## Lipids and lipophilic metabolites in blood plasma of never-smoking adults (Homo sapiens)

Never-smoking control participants, aged about 45–80, from a cohort study of COPD gave plasma samples. These were profiled by untargeted LC-MS/MS on a commercial platform. This page lists compounds from a reversed-phase positive-ion method geared to more hydrophobic molecules.

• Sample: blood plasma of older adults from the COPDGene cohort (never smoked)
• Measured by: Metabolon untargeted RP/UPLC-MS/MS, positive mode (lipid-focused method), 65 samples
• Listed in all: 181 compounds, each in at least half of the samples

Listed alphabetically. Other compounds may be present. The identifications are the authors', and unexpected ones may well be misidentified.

• 2-Aminooctanoic acid
• alpha-Tocopherol
• Arachidonoylcholine
• beta-Cryptoxanthin
• Bilirubin
• Bilirubin (tentative)
• Biliverdin
• CAR 10:0
• CAR 10:1
• CAR 12:0
• CAR 12:1
• CAR 14:0
• CAR 14:1 (tentative)
• CAR 16:0
• CAR 16:1 (tentative)
• CAR 17:0 (tentative)
• CAR 18:0
• CAR 18:0;DC (tentative)
• CAR 18:1
• CAR 18:1;DC (tentative)
• CAR 18:1;OH
• CAR 18:2 (tentative)
• CAR 18:3 (tentative)
• CAR 20:0 (tentative)
• CAR 20:1 (tentative)
• CAR 20:2 (tentative)
• CAR 20:3 (tentative)
• CAR 20:4
• CAR 22:0 (tentative)
• CAR 24:0 (tentative)
• CAR 24:1 (tentative)
• CAR 26:0 (tentative)
• CAR 26:1 (tentative)
• CAR 8:0
• CAR 9:0
• Carotene diol
• Cer 17:1;O2/16:0 (tentative)
• Cer 18:0;O2/16:0
• Cer 18:0;O2/18:0 (tentative)
• Cer 18:1;O2/14:0 or Cer 16:1;O2/16:0 (tentative)
• Cer 18:1;O2/16:0
• Cer 18:1;O2/17:0 (tentative)
• Cer 18:1;O2/18:0 (tentative)
• Cer 18:2;O2/16:0 (tentative)
• Cer 18:2;O2/18:0 (tentative)
• Cer 18:2;O2/22:0 (tentative)
• Cer 38:1;O2 (tentative)
• Cer 40:2;O2 (tentative)
• Cer 42:3;O2 (tentative)
• Cholesterol
• Deoxycholic acid
• DG 16:0_18:1 (tentative)
• DG 16:0_18:2 (tentative)
• DG 16:0_20:4 (tentative)
• DG 16:1_18:2 (tentative)
• DG 16:1_18:2 or DG 16:0_18:3 (tentative)
• DG 18:0/20:4 (tentative)
• DG 18:1_18:1 (tentative)
• DG 18:1_18:2
• DG 18:1_20:4 (tentative)
• DG 18:2_18:2 (tentative)
• DG 18:2_20:4 (tentative)
• Eicosenamide (tentative)
• gamma-Tocopherol or beta-Tocopherol
• HexCer 18:1;O2/16:0
• HexCer 18:1;O2/18:0
• HexCer 18:1;O2/24:1 (tentative)
• HexCer 18:1;O2/24:1;OH (tentative)
• HexCer 18:2;O2/22:0 (tentative)
• HexCer 38:1;O2 (tentative)
• HexCer 42:3;O2 (tentative)
• LacCer 18:1;O2/16:0
• LacCer 18:1;O2/22:0 (tentative)
• LacCer 18:1;O2/24:1 (tentative)
• Linoleoylcholine (tentative)
• LPC 16:0
• LPC 16:1 (tentative)
• LPC 18:0
• LPC 18:1
• LPC 18:2
• LPC 18:3 (tentative)
• LPC 20:4 (tentative)
• LPC 24:0
• LPC P-16:0 (tentative)
• LPE 16:0
• LPE 18:0
• LPE 18:1
• LPE 18:2 (tentative)
• LPE 20:4 (tentative)
• LPE P-16:0 (tentative)
• LPE P-18:0 (tentative)
• Oleoylcholine
• Palmitoylcholine
• PC 14:0/16:0
• PC 14:0/20:4 (tentative)
• PC 16:0/16:0
• PC 16:0/16:1 (tentative)
• PC 16:0/18:0
• PC 16:0/18:1
• PC 16:0/18:2
• PC 16:0/20:3 (tentative)
• PC 16:0/20:4
• PC 16:0/22:6
• PC 16:1/18:3 (tentative)
• PC 18:0/18:1
• PC 18:0/18:2 (tentative)
• PC 18:0/20:4
• PC 18:0/22:6
• PC 18:1/22:6 (tentative)
• PC 18:2/18:2
• PC 18:2/18:3 (tentative)
• PC 18:2/20:4 (tentative)
• PC P-16:0/16:0 (tentative)
• PC P-16:0/16:1 (tentative)
• PC P-16:0/18:1 (tentative)
• PC P-16:0/18:2 (tentative)
• PC P-16:0/20:4 (tentative)
• PE 16:0/18:1
• PE 16:0/18:2
• PE 16:0/20:4 (tentative)
• PE 16:0/22:6 (tentative)
• PE 18:0/18:1
• PE 18:0/18:2 (tentative)
• PE 18:0/20:4
• PE 18:0/22:6 (tentative)
• PE 18:1/18:2 (tentative)
• PE 18:1/20:4 (tentative)
• PE 18:1/22:6 (tentative)
• PE P-16:0/18:1 (tentative)
• PE P-16:0/18:2 (tentative)
• PE P-16:0/20:4 (tentative)
• PE P-18:0/18:1
• PE P-18:0/18:2 (tentative)
• PE P-18:0/20:4 (tentative)
• PI 16:0/18:1 (tentative)
• PI 16:0/18:2
• PI 16:0/20:4 (tentative)
• PI 18:0/18:1 (tentative)
• PI 18:0/18:2
• PI 18:0/20:4
• Piperine
• Retinol
• SM 18:0;O2/14:0 (tentative)
• SM 18:0;O2/16:0 (tentative)
• SM 18:0;O2/22:0 (tentative)
• SM 18:1;O2/18:0
• SM 18:1;O2/20:2 or SM 18:2;O2/20:1 or SM 16:1;O2/22:2 (tentative)
• SM 18:1;O2/22:0 (tentative)
• SM 18:1;O2/23:0 (tentative)
• SM 18:1;O2/24:0
• SM 18:2;O2/18:1 (tentative)
• SM 18:2;O2/23:1 (tentative)
• SM 18:2;O2/24:2 (tentative)
• SM 31:1;O2 (tentative)
• SM 32:1;O2 (tentative)
• SM 32:2;O2 (tentative)
• SM 33:1;O2 (tentative)
• SM 33:2;O2 (tentative)
• SM 34:1;O2
• SM 34:2;O2 (tentative)
• SM 35:1;O2
• SM 36:0;O2 (tentative)
• SM 36:2;O2
• SM 37:1;O2 (tentative)
• SM 38:0;O2 (tentative)
• SM 38:1;O2 (tentative)
• SM 38:2;O2 (tentative)
• SM 39:1;O2 (tentative)
• SM 39:2;O2 (tentative)
• SM 40:2;O2 (tentative)
• SM 40:3;O2 (tentative)
• SM 41:2;O2 (tentative)
• SM 42:2;O2 (tentative)
• SM 42:3;O2 (tentative)
• SM 43:1;O2 (tentative)
• Sphingadienine
• Sphinganine
• Sphinganine 1-phosphate
• Sphingosine
• Sphingosine 1-phosphate
• Stearoyl ethanolamide

Most entries are membrane and lipoprotein lipids: phosphatidylcholines, phosphatidylethanolamines including plasmalogens, lysophospholipids, a large set of sphingomyelins, ceramides and hexosylceramides. Medium- and long-chain acylcarnitines appear alongside cholesterol, tocopherols, retinol and dietary carotenoids such as beta-cryptoxanthin. Many lipid assignments are tentative, especially exact acyl-chain positions.